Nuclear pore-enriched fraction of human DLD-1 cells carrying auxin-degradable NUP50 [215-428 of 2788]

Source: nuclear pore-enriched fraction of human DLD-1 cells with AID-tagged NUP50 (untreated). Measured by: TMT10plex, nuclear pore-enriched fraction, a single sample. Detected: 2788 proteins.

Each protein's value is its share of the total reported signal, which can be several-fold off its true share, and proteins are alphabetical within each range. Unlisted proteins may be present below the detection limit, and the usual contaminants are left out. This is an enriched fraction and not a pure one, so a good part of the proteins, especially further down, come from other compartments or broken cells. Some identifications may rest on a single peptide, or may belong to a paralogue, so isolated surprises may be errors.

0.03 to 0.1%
{"symbol": "AATF", "name": "Protein AATF", "annotated in": "nucleus and nucleolus"}
{"symbol": "ABLIM1", "name": "Actin-binding LIM protein 1", "annotated in": "cytoplasm and cytoskeleton"}
{"symbol": "ACTL6A", "name": "Actin-like protein 6A", "annotated in": "nucleus"}
{"symbol": "ADAR", "name": "Double-stranded RNA-specific adenosine deaminase", "annotated in": "cytoplasm and nucleus"}
{"symbol": "ADNP", "name": "Activity-dependent neuroprotector homeobox protein", "annotated in": "nucleus and chromosome"}
{"symbol": "ANXA2", "name": "Annexin A2", "annotated in": "secreted and extracellular space"}
{"symbol": "AP2A1", "name": "AP-2 complex subunit alpha-1", "annotated in": "cell membrane and membrane"}
{"symbol": "AP2B1", "name": "AP-2 complex subunit beta", "annotated in": "cell membrane and membrane"}
{"symbol": "API5", "name": "Apoptosis inhibitor 5", "annotated in": "nucleus and cytoplasm"}
{"symbol": "ARGLU1", "name": "Arginine and glutamate-rich protein 1", "annotated in": "nucleus and chromosome"}
{"symbol": "ARPC2", "name": "Actin-related protein 2/3 complex subunit 2", "annotated in": "cytoplasm and cytoskeleton"}
{"symbol": "ASH2L", "name": "Set1/Ash2 histone methyltransferase complex subunit ASH2", "annotated in": "nucleus"}
{"symbol": "ATAD2", "name": "ATPase family AAA domain-containing protein 2", "annotated in": "nucleus"}
{"symbol": "BPTF", "name": "Nucleosome-remodeling factor subunit BPTF", "annotated in": "cytoplasm and nucleus"}
{"symbol": "BRD2", "name": "Bromodomain-containing protein 2", "annotated in": "nucleus and chromosome"}
{"symbol": "BRD4", "name": "Bromodomain-containing protein 4", "annotated in": "nucleus and chromosome"}
{"symbol": "CAPZA1", "name": "F-actin-capping protein subunit alpha-1", "annotated in": "cytoplasm and cytoskeleton"}
{"symbol": "CAPZA2", "name": "F-actin-capping protein subunit alpha-2", "annotated in": ""}
{"symbol": "CDC5L", "name": "Cell division cycle 5-like protein", "annotated in": "nucleus and cytoplasm"}
{"symbol": "CDH1", "name": "Cadherin-1", "annotated in": "cell junction and adherens junction"}
{"symbol": "CEBPZ", "name": "CCAAT/enhancer-binding protein zeta", "annotated in": "nucleus"}
{"symbol": "CENPF", "name": "Centromere protein F", "annotated in": "cytoplasm and perinuclear region"}
{"symbol": "CHD2", "name": "Chromodomain-helicase-DNA-binding protein 2", "annotated in": "nucleus"}
{"symbol": "CIT", "name": "Citron Rho-interacting kinase", "annotated in": "cytoplasm"}
{"symbol": "CLIP2", "name": "CAP-Gly domain-containing linker protein 2", "annotated in": "cytoplasm and cytoskeleton"}
{"symbol": "CLTC", "name": "Clathrin heavy chain 1", "annotated in": "cytoplasmic vesicle membrane and membrane"}
{"symbol": "CMAS", "name": "N-acylneuraminate cytidylyltransferase", "annotated in": "nucleus"}
{"symbol": "CPSF1", "name": "Cleavage and polyadenylation specificity factor subunit 1", "annotated in": "nucleus and nucleoplasm"}
{"symbol": "CPSF2", "name": "Cleavage and polyadenylation specificity factor subunit 2", "annotated in": "nucleus"}
{"symbol": "CROCC", "name": "Rootletin", "annotated in": "cytoplasm and cytoskeleton"}
{"symbol": "CSRP1", "name": "Cysteine and glycine-rich protein 1", "annotated in": "nucleus"}
{"symbol": "CSTF1", "name": "Cleavage stimulation factor subunit 1", "annotated in": "nucleus"}
{"symbol": "CSTF3", "name": "Cleavage stimulation factor subunit 3", "annotated in": "nucleus"}
{"symbol": "CTNNA1", "name": "Catenin alpha-1", "annotated in": "cytoplasm and cytoskeleton"}
{"symbol": "CTNND1", "name": "Catenin delta-1", "annotated in": "cell junction and adherens junction"}
{"symbol": "DBNL", "name": "Drebrin-like protein", "annotated in": "cytoplasm and cytoskeleton"}
{"symbol": "DDB1", "name": "DNA damage-binding protein 1", "annotated in": "cytoplasm and nucleus"}
{"symbol": "DDX1", "name": "ATP-dependent RNA helicase DDX1", "annotated in": "nucleus and cytoplasm"}
{"symbol": "DDX39B", "name": "Spliceosome RNA helicase DDX39B", "annotated in": "nucleus and cytoplasm"}
{"symbol": "DDX46", "name": "Probable ATP-dependent RNA helicase DDX46", "annotated in": "nucleus and cajal body"}
{"symbol": "DKC1", "name": "H/ACA ribonucleoprotein complex subunit DKC1", "annotated in": "nucleus and nucleolus"}
{"symbol": "DLG1", "name": "Disks large homolog 1", "annotated in": "cell membrane and basolateral cell membrane"}
{"symbol": "EEF2", "name": "Elongation factor 2", "annotated in": "cytoplasm and nucleus"}
{"symbol": "EIF2A", "name": "Eukaryotic translation initiation factor 2A", "annotated in": ""}
{"symbol": "EIF2S3", "name": "Eukaryotic translation initiation factor 2 subunit 3", "annotated in": "cytoplasm and cytosol"}
{"symbol": "EP400", "name": "E1A-binding protein p400", "annotated in": "nucleus"}
{"symbol": "ERC1", "name": "ELKS/Rab6-interacting/CAST family member 1", "annotated in": "cytoplasm and cytoskeleton"}
{"symbol": "EVPL", "name": "Envoplakin", "annotated in": "cell junction and desmosome"}
{"symbol": "EXOSC10", "name": "Exosome complex component 10", "annotated in": "cytoplasm and nucleus"}
{"symbol": "FARSB", "name": "Phenylalanine--tRNA ligase beta subunit", "annotated in": "cytoplasm"}
{"symbol": "FAT1", "name": "Protocadherin Fat 1", "annotated in": "cell membrane and nucleus"}
{"symbol": "FEN1", "name": "Flap endonuclease 1", "annotated in": "nucleus and nucleolus"}
{"symbol": "FIP1L1", "name": "Pre-mRNA 3'-end-processing factor FIP1", "annotated in": "nucleus"}
{"symbol": "FKBP3", "name": "Peptidyl-prolyl cis-trans isomerase FKBP3", "annotated in": "nucleus"}
{"symbol": "FLOT1", "name": "Flotillin-1", "annotated in": "cell membrane and endosome"}
{"symbol": "FXR1", "name": "RNA-binding protein FXR1", "annotated in": "cytoplasm and cytoplasmic ribonucleoprotein granule"}
{"symbol": "GATAD2A", "name": "Transcriptional repressor p66-alpha", "annotated in": "nucleus and chromosome"}
{"symbol": "GATAD2B", "name": "Transcriptional repressor p66-beta", "annotated in": "nucleus and chromosome"}
{"symbol": "GLUD1", "name": "Glutamate dehydrogenase 1, mitochondrial", "annotated in": "mitochondrion and endoplasmic reticulum"}
{"symbol": "GPRC5A", "name": "Retinoic acid-induced protein 3", "annotated in": "cell membrane and cytoplasmic vesicle membrane"}
{"symbol": "GRHL2", "name": "Grainyhead-like protein 2 homolog", "annotated in": "nucleus and membrane"}
{"symbol": "GTF3C1", "name": "General transcription factor 3C polypeptide 1", "annotated in": "nucleus"}
{"symbol": "GTF3C4", "name": "General transcription factor 3C polypeptide 4", "annotated in": "nucleus"}
{"symbol": "H1-2", "name": "Histone H1.2", "annotated in": "nucleus and chromosome"}
{"symbol": "HDAC1", "name": "Histone deacetylase 1", "annotated in": "nucleus"}
{"symbol": "HEATR1", "name": "HEAT repeat-containing protein 1", "annotated in": "nucleus and nucleolus"}
{"symbol": "HMGB3", "name": "High mobility group protein B3", "annotated in": "nucleus and chromosome"}
{"symbol": "HNRNPDL", "name": "Heterogeneous nuclear ribonucleoprotein D-like", "annotated in": "nucleus and cytoplasm"}
{"symbol": "HNRNPLL", "name": "Heterogeneous nuclear ribonucleoprotein L-like", "annotated in": ""}
{"symbol": "HSP90AA1", "name": "Heat shock protein HSP 90-alpha", "annotated in": "nucleus and cytoplasm"}
{"symbol": "IARS1", "name": "Isoleucine--tRNA ligase, cytoplasmic", "annotated in": "cytoplasm and cytosol"}
{"symbol": "IK", "name": "Protein Red", "annotated in": "nucleus and nucleoplasm"}
{"symbol": "KDM1A", "name": "Lysine-specific histone demethylase 1A", "annotated in": "nucleus and chromosome"}
{"symbol": "KIAA1217", "name": "Sickle tail protein homolog", "annotated in": "cytoplasm and cytoskeleton"}
{"symbol": "KIF23", "name": "Kinesin-like protein KIF23", "annotated in": "nucleus and cytoplasm"}
{"symbol": "KIF2A", "name": "Kinesin-like protein KIF2A", "annotated in": "cytoplasm and cytoskeleton"}
{"symbol": "KIF4A", "name": "Chromosome-associated kinesin KIF4A", "annotated in": "nucleus and cytoplasm"}
{"symbol": "LAD1", "name": "Ladinin-1", "annotated in": "secreted and extracellular space"}
{"symbol": "LGALS8", "name": "Galectin-8", "annotated in": "cytoplasmic vesicle and cytoplasm"}
{"symbol": "LRRC59", "name": "Leucine-rich repeat-containing protein 59", "annotated in": "microsome membrane and endoplasmic reticulum"}
{"symbol": "LYAR", "name": "Cell growth-regulating nucleolar protein", "annotated in": "nucleus and nucleolus"}
{"symbol": "MAP2", "name": "Microtubule-associated protein 2", "annotated in": "cytoplasm and cytoskeleton"}
{"symbol": "MED1", "name": "Mediator of RNA polymerase II transcription subunit 1", "annotated in": "nucleus"}
{"symbol": "MED12", "name": "Mediator of RNA polymerase II transcription subunit 12", "annotated in": "nucleus"}
{"symbol": "METAP1", "name": "Methionine aminopeptidase 1", "annotated in": "cytoplasm"}
{"symbol": "MORC2", "name": "ATPase MORC2", "annotated in": "nucleus and cytoplasm"}
{"symbol": "MPHOSPH10", "name": "U3 small nucleolar ribonucleoprotein protein MPP10", "annotated in": "nucleus and nucleolus"}
{"symbol": "MRE11", "name": "Double-strand break repair protein MRE11", "annotated in": "nucleus and chromosome"}
{"symbol": "MTHFD1", "name": "C-1-tetrahydrofolate synthase, cytoplasmic", "annotated in": "cytoplasm"}
{"symbol": "MTREX", "name": "Exosome RNA helicase MTR4", "annotated in": "nucleus and nucleoplasm"}
{"symbol": "MYH10", "name": "Myosin-10", "annotated in": "cell projection and lamellipodium"}
{"symbol": "MYL12B", "name": "Myosin regulatory light chain 12B", "annotated in": ""}
{"symbol": "MYL6", "name": "Myosin light polypeptide 6", "annotated in": ""}
{"symbol": "MYO18A", "name": "Unconventional myosin-XVIIIa", "annotated in": "Golgi and cytoplasm"}
{"symbol": "MYO6", "name": "Unconventional myosin-VI", "annotated in": "Golgi and nucleus"}
{"symbol": "NBN", "name": "Nibrin", "annotated in": "nucleus and chromosome"}
{"symbol": "NIPBL", "name": "Nipped-B-like protein", "annotated in": "nucleus and chromosome"}
{"symbol": "NOL10", "name": "Nucleolar protein 10", "annotated in": "nucleus and nucleolus"}
{"symbol": "NOL11", "name": "Nucleolar protein 11", "annotated in": "nucleus and nucleolus"}
{"symbol": "NOL6", "name": "Nucleolar protein 6", "annotated in": "nucleus and nucleolus"}
{"symbol": "NOL8", "name": "Nucleolar protein 8", "annotated in": "nucleus and nucleolus"}
{"symbol": "NOP2", "name": "28S rRNA (cytosine(4447)-C(5))-methyltransferase", "annotated in": "nucleus and nucleolus"}
{"symbol": "NSD3", "name": "Histone-lysine N-methyltransferase NSD3", "annotated in": "nucleus and chromosome"}
{"symbol": "NUMA1", "name": "Nuclear mitotic apparatus protein 1", "annotated in": "nucleus and nucleoplasm"}
{"symbol": "NUP107", "name": "Nuclear pore complex protein Nup107", "annotated in": "nucleus and nuclear pore complex"}
{"symbol": "NUP155", "name": "Nuclear pore complex protein Nup155", "annotated in": "nucleus and nuclear pore complex"}
{"symbol": "NUP188", "name": "Nucleoporin NUP188", "annotated in": "nucleus and nuclear pore complex"}
{"symbol": "NUP37", "name": "Nucleoporin Nup37", "annotated in": "chromosome and centromere"}
{"symbol": "NUP50", "name": "Nuclear pore complex protein Nup50", "annotated in": "nucleus and nuclear pore complex"}
{"symbol": "NUP54", "name": "Nucleoporin p54", "annotated in": "nucleus and nuclear pore complex"}
{"symbol": "NUP58", "name": "Nucleoporin p58/p45", "annotated in": "nucleus and nuclear pore complex"}
{"symbol": "NUP62", "name": "Nuclear pore glycoprotein p62", "annotated in": "nucleus and nuclear pore complex"}
{"symbol": "NUP88", "name": "Nuclear pore complex protein Nup88", "annotated in": "nucleus and nuclear pore complex"}
{"symbol": "NXF1", "name": "Nuclear RNA export factor 1", "annotated in": "nucleus and nucleoplasm"}
{"symbol": "OCLN", "name": "Occludin", "annotated in": "cell membrane and cell junction"}
{"symbol": "PABPC1", "name": "Polyadenylate-binding protein 1", "annotated in": "cytoplasm and stress granule"}
{"symbol": "PATJ", "name": "InaD-like protein", "annotated in": "cell junction and tight junction"}
{"symbol": "PBRM1", "name": "Protein polybromo-1", "annotated in": "nucleus"}
{"symbol": "PCBP1", "name": "Poly(rC)-binding protein 1", "annotated in": "nucleus and cytoplasm"}
{"symbol": "PHF3", "name": "PHD finger protein 3", "annotated in": ""}
{"symbol": "PHF6", "name": "PHD finger protein 6", "annotated in": "nucleus and nucleolus"}
{"symbol": "PHLDB2", "name": "Pleckstrin homology-like domain family B member 2", "annotated in": "cytoplasm and cell cortex"}
{"symbol": "PKM", "name": "Pyruvate kinase PKM", "annotated in": "cytoplasm and nucleus"}
{"symbol": "PKP3", "name": "Plakophilin-3", "annotated in": "nucleus and cell junction"}
{"symbol": "PLRG1", "name": "Pleiotropic regulator 1", "annotated in": "nucleus"}
{"symbol": "PNKP", "name": "Bifunctional polynucleotide phosphatase/kinase", "annotated in": "nucleus and chromosome"}
{"symbol": "POF1B", "name": "Protein POF1B", "annotated in": "cell junction and tight junction"}
{"symbol": "POGZ", "name": "Pogo transposable element with ZNF domain", "annotated in": "nucleus and chromosome"}
{"symbol": "POLR1A", "name": "DNA-directed RNA polymerase I subunit RPA1", "annotated in": "nucleus and nucleolus"}
{"symbol": "PPHLN1", "name": "Periphilin-1", "annotated in": "nucleus and cytoplasm"}
{"symbol": "PPIG", "name": "Peptidyl-prolyl cis-trans isomerase G", "annotated in": "nucleus"}
{"symbol": "PPP1R10", "name": "Serine/threonine-protein phosphatase 1 regulatory subunit 10", "annotated in": "nucleus and chromosome"}
{"symbol": "PPP1R12A", "name": "Protein phosphatase 1 regulatory subunit 12A", "annotated in": "cytoplasm and cytoskeleton"}
{"symbol": "PRDX1", "name": "Peroxiredoxin-1", "annotated in": "cytoplasm and melanosome"}
{"symbol": "PRP4K", "name": "Serine/threonine-protein kinase PRP4 homolog", "annotated in": "nucleus and chromosome"}
{"symbol": "PRPF4", "name": "U4/U6 small nuclear ribonucleoprotein Prp4", "annotated in": "nucleus"}
{"symbol": "PRSS23", "name": "Serine protease 23", "annotated in": "secreted"}
{"symbol": "PUF60", "name": "Poly(U)-binding-splicing factor PUF60", "annotated in": "nucleus"}
{"symbol": "RACK1", "name": "Small ribosomal subunit protein RACK1", "annotated in": "cell membrane and cytoplasm"}
{"symbol": "RAD21", "name": "Double-strand-break repair protein rad21 homolog", "annotated in": "nucleus and chromosome"}
{"symbol": "RAD23B", "name": "UV excision repair protein RAD23 homolog B", "annotated in": "nucleus and cytoplasm"}
{"symbol": "RANGAP1", "name": "Ran GTPase-activating protein 1", "annotated in": "cytoplasm and nucleus"}
{"symbol": "RBM15", "name": "RNA-binding protein 15", "annotated in": "nucleus and nucleoplasm"}
{"symbol": "RBM28", "name": "RNA-binding protein 28", "annotated in": "nucleus and nucleolus"}
{"symbol": "RBM39", "name": "RNA-binding protein 39", "annotated in": "nucleus"}
{"symbol": "RCC1", "name": "Regulator of chromosome condensation", "annotated in": "nucleus and chromosome"}
{"symbol": "RDX", "name": "Radixin", "annotated in": "cell membrane and cytoplasm"}
{"symbol": "RFC1", "name": "Replication factor C subunit 1", "annotated in": "nucleus"}
{"symbol": "RIF1", "name": "Telomere-associated protein RIF1", "annotated in": "nucleus and chromosome"}
{"symbol": "RNF20", "name": "E3 ubiquitin-protein ligase BRE1A", "annotated in": "nucleus"}
{"symbol": "RNF40", "name": "E3 ubiquitin-protein ligase BRE1B", "annotated in": "nucleus"}
{"symbol": "RNPS1", "name": "RNA-binding protein with serine-rich domain 1", "annotated in": "nucleus and cytoplasm"}
{"symbol": "RPL4", "name": "Large ribosomal subunit protein uL4", "annotated in": "cytoplasm"}
{"symbol": "RPS2", "name": "Small ribosomal subunit protein uS5", "annotated in": "cytoplasm and nucleus"}
{"symbol": "RPS27A", "name": "Ubiquitin-ribosomal protein eS31 fusion protein", "annotated in": "cytoplasm and nucleus"}
{"symbol": "RPS3A", "name": "Small ribosomal subunit protein eS1", "annotated in": "cytoplasm and nucleus"}
{"symbol": "RRP9", "name": "U3 small nucleolar RNA-interacting protein 2", "annotated in": "nucleus and nucleolus"}
{"symbol": "RTCB", "name": "RNA-splicing ligase RtcB homolog", "annotated in": "nucleus and cytoplasm"}
{"symbol": "RUVBL1", "name": "RuvB-like 1", "annotated in": "nucleus and nucleoplasm"}
{"symbol": "RUVBL2", "name": "RuvB-like 2", "annotated in": "nucleus and nucleoplasm"}
{"symbol": "SEH1L", "name": "Nucleoporin SEH1", "annotated in": "chromosome and centromere"}
{"symbol": "SEPTIN10", "name": "Septin-10", "annotated in": "cytoplasm and cytoskeleton"}
{"symbol": "SEPTIN8", "name": "Septin-8", "annotated in": "cytoplasm and cytoskeleton"}
{"symbol": "SERBP1", "name": "SERPINE1 mRNA-binding protein 1", "annotated in": "cytoplasm and nucleus"}
{"symbol": "SF3A1", "name": "Splicing factor 3A subunit 1", "annotated in": "nucleus"}
{"symbol": "SH3KBP1", "name": "SH3 domain-containing kinase-binding protein 1", "annotated in": "cytoplasm and cytoskeleton"}
{"symbol": "SIPA1L1", "name": "Signal-induced proliferation-associated 1-like protein 1", "annotated in": "cytoplasm and cytoskeleton"}
{"symbol": "SLTM", "name": "SAFB-like transcription modulator", "annotated in": "nucleus"}
{"symbol": "SMARCD1", "name": "SWI/SNF-related matrix-associated actin-dependent regulator of chromatin subfamily D member 1", "annotated in": "nucleus"}
{"symbol": "SMARCE1", "name": "SWI/SNF-related matrix-associated actin-dependent regulator of chromatin subfamily E member 1", "annotated in": "nucleus"}
{"symbol": "SMC5", "name": "Structural maintenance of chromosomes protein 5", "annotated in": "nucleus and chromosome"}
{"symbol": "SMU1", "name": "WD40 repeat-containing protein SMU1", "annotated in": "cytoplasm and nucleus"}
{"symbol": "SND1", "name": "Staphylococcal nuclease domain-containing protein 1", "annotated in": "cytoplasm and nucleus"}
{"symbol": "SNRNP40", "name": "U5 small nuclear ribonucleoprotein 40 kDa protein", "annotated in": "nucleus"}
{"symbol": "SNRPB", "name": "Small nuclear ribonucleoprotein-associated proteins B and B'", "annotated in": "cytoplasm and cytosol"}
{"symbol": "SNRPC", "name": "U1 small nuclear ribonucleoprotein C", "annotated in": "nucleus"}
{"symbol": "SNRPD3", "name": "Small nuclear ribonucleoprotein Sm D3", "annotated in": "cytoplasm and cytosol"}
{"symbol": "SNW1", "name": "SNW domain-containing protein 1", "annotated in": "nucleus"}
{"symbol": "SON", "name": "Protein SON", "annotated in": "nucleus"}
{"symbol": "SRBD1", "name": "S1 RNA-binding domain-containing protein 1", "annotated in": ""}
{"symbol": "SRSF1", "name": "Serine/arginine-rich splicing factor 1", "annotated in": "cytoplasm and nucleus"}
{"symbol": "STAG2", "name": "Cohesin subunit SA-2", "annotated in": "nucleus and chromosome"}
{"symbol": "SUPT6H", "name": "Transcription elongation factor SPT6", "annotated in": "nucleus"}
{"symbol": "TASOR", "name": "Protein TASOR", "annotated in": "nucleus and chromosome"}
{"symbol": "TBL3", "name": "Transducin beta-like protein 3", "annotated in": "nucleus and nucleolus"}
{"symbol": "TCERG1", "name": "Transcription elongation regulator 1", "annotated in": "nucleus"}
{"symbol": "THOC1", "name": "THO complex subunit 1", "annotated in": "nucleus and nucleoplasm"}
{"symbol": "THOC3", "name": "THO complex subunit 3", "annotated in": "nucleus"}
{"symbol": "THOC5", "name": "THO complex subunit 5", "annotated in": "nucleus and cytoplasm"}
{"symbol": "THOC6", "name": "THO complex subunit 6", "annotated in": "nucleus"}
{"symbol": "TMOD3", "name": "Tropomodulin-3", "annotated in": "cytoplasm and cytoskeleton"}
{"symbol": "TPX2", "name": "Targeting protein for Xklp2", "annotated in": "nucleus and cytoplasm"}
{"symbol": "TRIM28", "name": "Transcription intermediary factor 1-beta", "annotated in": "nucleus"}
{"symbol": "TRRAP", "name": "Transformation/transcription domain-associated protein", "annotated in": "nucleus"}
{"symbol": "U2AF2", "name": "Splicing factor U2AF 65 kDa subunit", "annotated in": "nucleus"}
{"symbol": "UHRF1", "name": "E3 ubiquitin-protein ligase UHRF1", "annotated in": "nucleus"}
{"symbol": "USP39", "name": "Ubiquitin carboxyl-terminal hydrolase 39", "annotated in": "nucleus"}
{"symbol": "UTP14A", "name": "U3 small nucleolar RNA-associated protein 14 homolog A", "annotated in": "nucleus and nucleolus"}
{"symbol": "UTP15", "name": "U3 small nucleolar RNA-associated protein 15 homolog", "annotated in": "nucleus and nucleolus"}
{"symbol": "UTP4", "name": "U3 small nucleolar RNA-associated protein 4 homolog", "annotated in": "nucleus and nucleolus"}
{"symbol": "WDR1", "name": "WD repeat-containing protein 1", "annotated in": "cytoplasm and cytoskeleton"}
{"symbol": "WDR33", "name": "pre-mRNA 3' end processing protein WDR33", "annotated in": "nucleus"}
{"symbol": "WDR43", "name": "WD repeat-containing protein 43", "annotated in": "nucleus and nucleolus"}
{"symbol": "WDR5", "name": "WD repeat-containing protein 5", "annotated in": "nucleus"}
{"symbol": "WDR82", "name": "WD repeat-containing protein 82", "annotated in": "nucleus and chromosome"}
{"symbol": "XRCC1", "name": "DNA repair protein XRCC1", "annotated in": "nucleus and chromosome"}
{"symbol": "XRCC5", "name": "X-ray repair cross-complementing protein 5", "annotated in": "nucleus and nucleolus"}
{"symbol": "XRN2", "name": "5'-3' exoribonuclease 2", "annotated in": "nucleus and nucleolus"}
{"symbol": "YLPM1", "name": "YLP motif-containing protein 1", "annotated in": "nucleus"}
{"symbol": "ZC3H11A", "name": "Zinc finger CCCH domain-containing protein 11A", "annotated in": "nucleus"}
{"symbol": "ZC3H15", "name": "Zinc finger CCCH domain-containing protein 15", "annotated in": "cytoplasm and nucleus"}
{"symbol": "ZFR", "name": "Zinc finger RNA-binding protein", "annotated in": "nucleus and cytoplasm"}
{"symbol": "ZMYM2", "name": "Zinc finger MYM-type protein 2", "annotated in": "nucleus"}
{"symbol": "ZMYND8", "name": "MYND-type zinc finger-containing chromatin reader ZMYND8", "annotated in": "nucleus and chromosome"}